Caenorhabditis elegans DNA polymerase V (CELE_K04C2.2)

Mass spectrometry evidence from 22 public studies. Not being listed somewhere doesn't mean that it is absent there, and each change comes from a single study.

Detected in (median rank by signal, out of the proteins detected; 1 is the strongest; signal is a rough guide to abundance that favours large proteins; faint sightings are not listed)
  gonad; no. 200 of 2500 (1 study)
  larva; no. 570 of 3300 (1 study)
  young adult; no. 720 of 5200 (2 studies, 590 to 840)
  whole animal; no. 740 of 5000 (3 studies, 730 to 740)
  whole body; no. 1300 of 5100 (4 studies, 1100 to 2400)
  dauer larva; no. 1200 of 3100 (1 study)
  adult worm; no. 1000 of 2100 (1 study)
  intestine; no. 1100 of 2200 (1 study)
  L4 larva; no. 990 of 1700 (1 study)
  whole organism; no. 1600 of 4100 (6 studies, 710 to 1800)

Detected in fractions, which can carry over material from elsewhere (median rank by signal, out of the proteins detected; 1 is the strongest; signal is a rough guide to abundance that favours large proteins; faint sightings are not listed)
  whole animal, polysomes; no. 580 of 2900 (1 study)
  whole animal, insoluble fraction; no. 990 of 3900 (1 study)

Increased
  L3 larvae (exiting dauer) vs dauer larvae, in whole daf-2(e1370) mutant Caenorhabditis elegans larvae: 4.2-fold (n=3)
  added Sip1 vs no added chaperone, in insoluble fraction of lysate from non-synchronized hsp-17 deletion Caenorhabditis elegans heated at 37 °C: 2.6-fold (n=4)
  ncl-1 RNAi vs control RNAi at adult day 6, in whole adult Caenorhabditis elegans worms fed E. coli HT115: 1.9-fold (n=5)
  ncl-1 RNAi vs control RNAi at adult day 12, in whole adult Caenorhabditis elegans worms fed E. coli HT115: 2.6-fold (n=5)

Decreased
  adult day 5 vs adult day 1, in single whole adult Caenorhabditis elegans worms: 1.9-fold (n=11)
  UV-B (60 mJ/cm2, 6 h) vs mock treatment, in whole L1 larvae of Caenorhabditis elegans (wild type N2): 1.5-fold (n=5)
  added Hsp17 vs no added chaperone, in soluble fraction of lysate from non-synchronized hsp-17 deletion Caenorhabditis elegans heated at 37 °C: 8.1-fold (n=4)
  added Sip1 vs no added chaperone, in soluble fraction of lysate from non-synchronized hsp-17 deletion Caenorhabditis elegans heated at 37 °C: 11-fold (n=4)
  day 5 vs day 1 of adulthood, wild type, in whole adult C. elegans worms: 2.1-fold (n=4)
  tif-1A RNAi vs control RNAi at adult day 12, in whole adult Caenorhabditis elegans worms fed E. coli HT115: 2.2-fold (n=5)
  adult day 12 vs adult day 2, both control RNAi, in whole adult Caenorhabditis elegans worms fed E. coli HT115: 2.6-fold (n=5)

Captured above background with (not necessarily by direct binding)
  Sip1 pull-down vs pre-immune serum control, at 20 °C, in antiserum co-immunoprecipitations from lysate of mixed-stage Caenorhabditis elegans worms: 2.4-fold (n=3)
  Hsp16.2 pull-down vs pre-immune serum control, at 20 °C, in antiserum co-immunoprecipitations from lysate of mixed-stage Caenorhabditis elegans worms: 2.7-fold (n=3)
  Hsp16.2 pull-down vs pre-immune serum control, at 37 °C, in antiserum co-immunoprecipitations from lysate of mixed-stage Caenorhabditis elegans worms: 2.6-fold (n=3)

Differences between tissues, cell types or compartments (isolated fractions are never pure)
  gonad vs intestine, single-worm tissue, in Caenorhabditis elegans: 12-fold higher (n=6)
  gonad vs intestine, tissue pooled from five worms, in Caenorhabditis elegans: 2.7-fold higher (n=4)
  gonad vs intestine, in Caenorhabditis elegans: 7.6-fold higher (n=3)